**Mycobacterium tuberculosis Rv1754c, Conserved protein [O06790]**

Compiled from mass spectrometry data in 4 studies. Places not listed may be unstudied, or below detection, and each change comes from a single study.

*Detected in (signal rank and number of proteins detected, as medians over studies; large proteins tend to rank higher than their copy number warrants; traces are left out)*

cultured cells | rank 1300 of 2300 (2 studies, 1200 to 1300)

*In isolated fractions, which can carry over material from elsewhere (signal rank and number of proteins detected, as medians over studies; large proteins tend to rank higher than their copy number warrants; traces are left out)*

cultured cells, culture medium | rank 66 of 730 (1 study)

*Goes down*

acid stress pH 4.5 vs pH 6.5, in cell lysate of Mycobacterium tuberculosis clinical isolate S169 cultures: 2.6× (n=3)
acid stress pH 4.5 vs pH 6.5, in culture filtrate of Mycobacterium tuberculosis clinical isolate S169 cultures: 6.8× (n=3)